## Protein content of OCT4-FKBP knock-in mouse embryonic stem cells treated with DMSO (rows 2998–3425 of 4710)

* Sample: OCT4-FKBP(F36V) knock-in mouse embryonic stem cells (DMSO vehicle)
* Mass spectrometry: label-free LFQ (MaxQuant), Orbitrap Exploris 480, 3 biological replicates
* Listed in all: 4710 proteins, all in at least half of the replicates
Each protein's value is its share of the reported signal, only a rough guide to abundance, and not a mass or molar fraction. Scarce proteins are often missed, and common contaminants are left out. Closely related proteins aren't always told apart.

| Rank | Gene | Amount (ppm) |
| --- | --- | --- |
| 2998 | Rragc | 33 |
| 2999 | Aim2 | 33 |
| 3000 | N4bp1 | 33 |
| 3001 | Tut7 | 33 |
| 3002 | Tinf2 | 33 |
| 3003 | Wdfy1 | 33 |
| 3004 | Q9CRC3 | 33 |
| 3005 | Riox2 | 33 |
| 3006 | Mcat | 33 |
| 3007 | Hbs1l | 33 |
| 3008 | Mrpl4 | 33 |
| 3009 | Ehmt2 | 33 |
| 3010 | Hook1 | 33 |
| 3011 | Cnot11 | 33 |
| 3012 | Mtpap | 33 |
| 3013 | Map7 | 33 |
| 3014 | Cenpa | 33 |
| 3015 | Toe1 | 33 |
| 3016 | Ogfr | 33 |
| 3017 | Srpk2 | 33 |
| 3018 | Cisd2 | 33 |
| 3019 | Sec63 | 33 |
| 3020 | Trmt2a | 33 |
| 3021 | Cdc26 | 33 |
| 3022 | Mogs | 33 |
| 3023 | Llgl1 | 33 |
| 3024 | Minpp1 | 33 |
| 3025 | C1d | 32 |
| 3026 | Pkn2 | 32 |
| 3027 | Mpp1 | 32 |
| 3028 | Ska3 | 32 |
| 3029 | Mrpl28 | 32 |
| 3030 | Mrpl21 | 32 |
| 3031 | Apc | 32 |
| 3032 | Mrpl33 | 32 |
| 3033 | Tk1 | 32 |
| 3034 | Abr | 32 |
| 3035 | Rock2 | 32 |
| 3036 | Ints14 | 32 |
| 3037 | Edrf1 | 32 |
| 3038 | Xpc | 32 |
| 3039 | Mtr | 32 |
| 3040 | Pcgf6 | 32 |
| 3041 | Nsd3 | 32 |
| 3042 | Tarbp2 | 32 |
| 3043 | Rngtt | 32 |
| 3044 | Ppp1r11 | 32 |
| 3045 | Mphosph8 | 32 |
| 3046 | Mrps28 | 32 |
| 3047 | Nid2 | 32 |
| 3048 | Cbl | 32 |
| 3049 | Gak | 32 |
| 3050 | Nrm | 32 |
| 3051 | Cox15 | 32 |
| 3052 | Esyt1 | 32 |
| 3053 | Mink1 | 32 |
| 3054 | Exoc1 | 32 |
| 3055 | Cbr3 | 32 |
| 3056 | Zmym2 | 32 |
| 3057 | Inip | 32 |
| 3058 | Babam1 | 32 |
| 3059 | Spats2 | 32 |
| 3060 | Pot1 | 32 |
| 3061 | Vcpip1 | 32 |
| 3062 | Arl8a | 32 |
| 3063 | Gpatch11 | 32 |
| 3064 | Dsg2 | 32 |
| 3065 | Ints9 | 32 |
| 3066 | Rraga | 32 |
| 3067 | Aldh1b1 | 32 |
| 3068 | Kpna6 | 32 |
| 3069 | Med17 | 32 |
| 3070 | Ppil3 | 32 |
| 3071 | Igf2bp2 | 31 |
| 3072 | Pdhx | 31 |
| 3073 | Pnpo | 31 |
| 3074 | Etfdh | 31 |
| 3075 | Nelfe | 31 |
| 3076 | Relch | 31 |
| 3077 | Wbp4 | 31 |
| 3078 | Cdca7 | 31 |
| 3079 | Timm29 | 31 |
| 3080 | Gltp | 31 |
| 3081 | Nsmce2 | 31 |
| 3082 | Pole | 31 |
| 3083 | Tfe3 | 31 |
| 3084 | Actr10 | 31 |
| 3085 | Hspb8 | 31 |
| 3086 | Tmem214 | 31 |
| 3087 | Mrpl49 | 31 |
| 3088 | Paxbp1 | 31 |
| 3089 | Ncor1 | 31 |
| 3090 | Dhrs4 | 31 |
| 3091 | Nelfcd | 31 |
| 3092 | Stx3 | 31 |
| 3093 | P3h1 | 31 |
| 3094 | Dctn4 | 31 |
| 3095 | Cdk5rap2 | 31 |
| 3096 | Mrps18a | 31 |
| 3097 | Dpy30 | 31 |
| 3098 | Atp6ap2 | 31 |
| 3099 | Map4k4 | 31 |
| 3100 | Mios | 31 |
| 3101 | Lancl1 | 31 |
| 3102 | Rars2 | 31 |
| 3103 | Ehhadh | 31 |
| 3104 | Rbm12b2/Rbm12b1 | 31 |
| 3105 | Arhgap17 | 31 |
| 3106 | Lamtor1 | 31 |
| 3107 | Plekha2 | 31 |
| 3108 | Med20 | 31 |
| 3109 | Gpatch4 | 31 |
| 3110 | Atad2 | 31 |
| 3111 | Mycbp | 31 |
| 3112 | Slc39a4 | 31 |
| 3113 | Gtf3c2 | 31 |
| 3114 | Naa20 | 31 |
| 3115 | Dcun1d5 | 31 |
| 3116 | Rabggtb | 31 |
| 3117 | Mavs | 31 |
| 3118 | Slc25a15 | 31 |
| 3119 | Dera | 31 |
| 3120 | Ensa | 31 |
| 3121 | Nadk | 31 |
| 3122 | Itsn2 | 31 |
| 3123 | Nufip1 | 30 |
| 3124 | Prkaa1 | 30 |
| 3125 | S100a13 | 30 |
| 3126 | Commd2 | 30 |
| 3127 | Osbp | 30 |
| 3128 | Haus7 | 30 |
| 3129 | Drosha | 30 |
| 3130 | Hddc2 | 30 |
| 3131 | Hagh | 30 |
| 3132 | Patl1 | 30 |
| 3133 | Taf6 | 30 |
| 3134 | Ripk3 | 30 |
| 3135 | Impdh1 | 30 |
| 3136 | Ccdc88c | 30 |
| 3137 | Topbp1 | 30 |
| 3138 | Gstk1 | 30 |
| 3139 | Smad4 | 30 |
| 3140 | Zfp292 | 30 |
| 3141 | Znf280c | 30 |
| 3142 | Crip2 | 30 |
| 3143 | Coro7 | 30 |
| 3144 | Slu7 | 30 |
| 3145 | Mccc2 | 30 |
| 3146 | Tia1 | 30 |
| 3147 | Myo1c | 30 |
| 3148 | Ube2q1 | 30 |
| 3149 | Tox4 | 30 |
| 3150 | Ado | 30 |
| 3151 | Unc119b | 30 |
| 3152 | Gfm2 | 30 |
| 3153 | Iscu | 30 |
| 3154 | Sgo2a | 30 |
| 3155 | Q91V76 | 30 |
| 3156 | Tex14 | 30 |
| 3157 | Sypl1 | 30 |
| 3158 | Bcs1l | 30 |
| 3159 | Arfgef2 | 30 |
| 3160 | Sfswap | 30 |
| 3161 | Gtf3c5 | 30 |
| 3162 | Ctdspl2 | 30 |
| 3163 | Imp3 | 30 |
| 3164 | Haus4 | 30 |
| 3165 | Dmtn | 30 |
| 3166 | Hdhd2 | 30 |
| 3167 | Mfn1 | 30 |
| 3168 | Chd1l | 30 |
| 3169 | Jak3 | 30 |
| 3170 | Q6PIU9 | 30 |
| 3171 | Mtmr9 | 30 |
| 3172 | Wdr45b | 30 |
| 3173 | Chp1 | 30 |
| 3174 | Scrib | 30 |
| 3175 | Carmil1 | 30 |
| 3176 | Eloa | 30 |
| 3177 | Eps8 | 30 |
| 3178 | Ehd4 | 30 |
| 3179 | Exoc8 | 30 |
| 3180 | Natd1 | 30 |
| 3181 | Pip4k2c | 30 |
| 3182 | Aip | 30 |
| 3183 | Brca1 | 29 |
| 3184 | Mta3 | 29 |
| 3185 | Usp8 | 29 |
| 3186 | Lrrfip2 | 29 |
| 3187 | Tert | 29 |
| 3188 | Ranbp10 | 29 |
| 3189 | Chmp6 | 29 |
| 3190 | Golm1 | 29 |
| 3191 | Oxa1l | 29 |
| 3192 | Mrpl16 | 29 |
| 3193 | Haus1 | 29 |
| 3194 | Golga5 | 29 |
| 3195 | Cdkn2aipnl | 29 |
| 3196 | Tbx3 | 29 |
| 3197 | Mtor | 29 |
| 3198 | Vamp3 | 29 |
| 3199 | Pigk | 29 |
| 3200 | Smyd3 | 29 |
| 3201 | Dmd | 29 |
| 3202 | Luzp1 | 29 |
| 3203 | Rab3gap2 | 29 |
| 3204 | Epha2 | 29 |
| 3205 | Dnaaf5 | 29 |
| 3206 | Znf598 | 29 |
| 3207 | Sephs1 | 29 |
| 3208 | Ecd | 29 |
| 3209 | Aasdh | 29 |
| 3210 | Ppil2 | 29 |
| 3211 | Tsen2 | 29 |
| 3212 | Ccdc22 | 29 |
| 3213 | Upf2 | 29 |
| 3214 | Cd63 | 29 |
| 3215 | Snap29 | 29 |
| 3216 | Znf512 | 29 |
| 3217 | Khdc3 | 29 |
| 3218 | Clp1 | 29 |
| 3219 | Atg5 | 29 |
| 3220 | Tbl1xr1 | 29 |
| 3221 | Cog1 | 29 |
| 3222 | Foxk2 | 29 |
| 3223 | Parvb | 29 |
| 3224 | Nt5c2 | 29 |
| 3225 | Acad11 | 29 |
| 3226 | Atp6v0a1 | 29 |
| 3227 | Zc2hc1a | 29 |
| 3228 | Araf | 29 |
| 3229 | Usp47 | 29 |
| 3230 | Safb2 | 29 |
| 3231 | Epn2 | 29 |
| 3232 | Znf771 | 29 |
| 3233 | Cdc20 | 29 |
| 3234 | Cdc40 | 29 |
| 3235 | Gtf3c4 | 29 |
| 3236 | Hic2 | 29 |
| 3237 | Top2b | 29 |
| 3238 | Tomm6 | 29 |
| 3239 | Nom1 | 29 |
| 3240 | Git1 | 29 |
| 3241 | Ogfod1 | 29 |
| 3242 | Ints6 | 29 |
| 3243 | Atg2b | 29 |
| 3244 | Ints2 | 28 |
| 3245 | Cmc1 | 28 |
| 3246 | Zscan10 | 28 |
| 3247 | Uri1 | 28 |
| 3248 | Tut1 | 28 |
| 3249 | Taf2 | 28 |
| 3250 | Hmg20a | 28 |
| 3251 | Brd7 | 28 |
| 3252 | Smg8 | 28 |
| 3253 | Shc1 | 28 |
| 3254 | Bdh1 | 28 |
| 3255 | Cyp20a1 | 28 |
| 3256 | Dpm1 | 28 |
| 3257 | Gmppa | 28 |
| 3258 | Tnks1bp1 | 28 |
| 3259 | Atxn3 | 28 |
| 3260 | Nhlrc2 | 28 |
| 3261 | Gins3 | 28 |
| 3262 | Anapc1 | 28 |
| 3263 | Dock1 | 28 |
| 3264 | Necap2 | 28 |
| 3265 | Poglut2 | 28 |
| 3266 | Coil | 28 |
| 3267 | Vma12 | 28 |
| 3268 | Gcc2 | 28 |
| 3269 | Babam2 | 28 |
| 3270 | Cetn3 | 28 |
| 3271 | Dtd1 | 28 |
| 3272 | Mlst8 | 28 |
| 3273 | Kbtbd8 | 28 |
| 3274 | Znhit6 | 28 |
| 3275 | Scly | 28 |
| 3276 | Tm7sf3 | 28 |
| 3277 | Ube3c | 28 |
| 3278 | Uba5 | 28 |
| 3279 | Nme3 | 28 |
| 3280 | Ncstn | 28 |
| 3281 | Pc | 28 |
| 3282 | Trappc11 | 28 |
| 3283 | Decr1 | 28 |
| 3284 | Smg7 | 28 |
| 3285 | Pdcl | 28 |
| 3286 | Orc5 | 28 |
| 3287 | Gpatch8 | 28 |
| 3288 | Trmt5 | 27 |
| 3289 | Mrpl45 | 27 |
| 3290 | Dars2 | 27 |
| 3291 | Aplf | 27 |
| 3292 | Cox17 | 27 |
| 3293 | Rpia | 27 |
| 3294 | Sntb2 | 27 |
| 3295 | Ngfr | 27 |
| 3296 | Alkbh5 | 27 |
| 3297 | Mrpl24 | 27 |
| 3298 | Mrpl41 | 27 |
| 3299 | Ung | 27 |
| 3300 | Osbpl1a | 27 |
| 3301 | Znf431 | 27 |
| 3302 | Thoc3 | 27 |
| 3303 | Elmo2 | 27 |
| 3304 | Nme7 | 27 |
| 3305 | Fam107b | 27 |
| 3306 | Ctu2 | 27 |
| 3307 | Pgap1 | 27 |
| 3308 | Wiz | 27 |
| 3309 | Polb | 27 |
| 3310 | Nbn | 27 |
| 3311 | Ptcd2 | 27 |
| 3312 | Nadk2 | 27 |
| 3313 | Crtap | 27 |
| 3314 | Trmu | 27 |
| 3315 | Ppp3cb | 27 |
| 3316 | Taco1 | 27 |
| 3317 | Fundc2 | 27 |
| 3318 | Galt | 27 |
| 3319 | Irf2bp2 | 27 |
| 3320 | Timm17b | 27 |
| 3321 | Pard3 | 27 |
| 3322 | Virma | 27 |
| 3323 | Ank3 | 27 |
| 3324 | Haus8 | 27 |
| 3325 | Rnf7 | 27 |
| 3326 | Ctu1 | 27 |
| 3327 | Qtrt1 | 27 |
| 3328 | Iqcb1 | 27 |
| 3329 | Cdc42bpb | 27 |
| 3330 | Cep170 | 27 |
| 3331 | Dync1li2 | 27 |
| 3332 | Slc16a3 | 27 |
| 3333 | Unc45a | 27 |
| 3334 | Trrap | 27 |
| 3335 | Gcfc2 | 27 |
| 3336 | Rbm38/Rbm24 | 27 |
| 3337 | Atf2 | 27 |
| 3338 | Hltf | 27 |
| 3339 | Rprd2 | 27 |
| 3340 | Klc1 | 27 |
| 3341 | Pias4 | 27 |
| 3342 | Apobec2 | 27 |
| 3343 | Ctc1 | 26 |
| 3344 | Chtf18 | 26 |
| 3345 | Plod1 | 26 |
| 3346 | Bsdc1 | 26 |
| 3347 | Cdc42ep4 | 26 |
| 3348 | Cdca2 | 26 |
| 3349 | Vamp7 | 26 |
| 3350 | Gle1 | 26 |
| 3351 | RtcA | 26 |
| 3352 | Dnajc3 | 26 |
| 3353 | Arl14ep | 26 |
| 3354 | Slc12a2 | 26 |
| 3355 | Bcas3 | 26 |
| 3356 | Mia3 | 26 |
| 3357 | Dis3l2 | 26 |
| 3358 | Tubgcp2 | 26 |
| 3359 | Rnf20 | 26 |
| 3360 | Rab3gap1 | 26 |
| 3361 | Med27 | 26 |
| 3362 | Prpf39 | 26 |
| 3363 | Stx4 | 26 |
| 3364 | Znf511 | 26 |
| 3365 | Abcc4 | 26 |
| 3366 | Stx5 | 26 |
| 3367 | Pecr | 26 |
| 3368 | Mcrs1 | 26 |
| 3369 | Bod1l | 26 |
| 3370 | Mafg | 26 |
| 3371 | Ccnb2 | 26 |
| 3372 | Cit | 26 |
| 3373 | Lpcat3 | 26 |
| 3374 | Exoc6b | 26 |
| 3375 | Bard1 | 26 |
| 3376 | Ttc5 | 26 |
| 3377 | Med1 | 26 |
| 3378 | Ripor1 | 26 |
| 3379 | Kdm5b | 26 |
| 3380 | Ect2 | 26 |
| 3381 | Ube2f | 26 |
| 3382 | Map1lc3b | 26 |
| 3383 | Fnbp1 | 26 |
| 3384 | Ahdc1 | 26 |
| 3385 | Vps11 | 26 |
| 3386 | Commd5 | 26 |
| 3387 | Rabgap1 | 26 |
| 3388 | Rrp8 | 26 |
| 3389 | Fbxo6 | 26 |
| 3390 | Stau1 | 26 |
| 3391 | Myo18a | 26 |
| 3392 | Tsnax | 26 |
| 3393 | Yipf5 | 26 |
| 3394 | Arid2 | 26 |
| 3395 | Rrp36 | 26 |
| 3396 | Ibtk | 26 |
| 3397 | Sh3glb2 | 26 |
| 3398 | Znf219 | 26 |
| 3399 | Exoc2 | 26 |
| 3400 | Sap30bp | 26 |
| 3401 | Naxd | 26 |
| 3402 | Maco1 | 26 |
| 3403 | Map2k7 | 26 |
| 3404 | Pecam1 | 25 |
| 3405 | Med4 | 25 |
| 3406 | Nek9 | 25 |
| 3407 | Coq5 | 25 |
| 3408 | Atp13a1 | 25 |
| 3409 | Numb | 25 |
| 3410 | Sqstm1 | 25 |
| 3411 | Ears2 | 25 |
| 3412 | Bud23 | 25 |
| 3413 | Setd1a | 25 |
| 3414 | Rbbp9 | 25 |
| 3415 | Ipo8 | 25 |
| 3416 | Taf5 | 25 |
| 3417 | Gpd1l | 25 |
| 3418 | Ptk2 | 25 |
| 3419 | Ivd | 25 |
| 3420 | Ndrg1 | 25 |
| 3421 | Pdzd11 | 25 |
| 3422 | Ppp2r5e | 25 |
| 3423 | Phactr4 | 25 |
| 3424 | Dna2 | 25 |
| 3425 | Lnpep | 25 |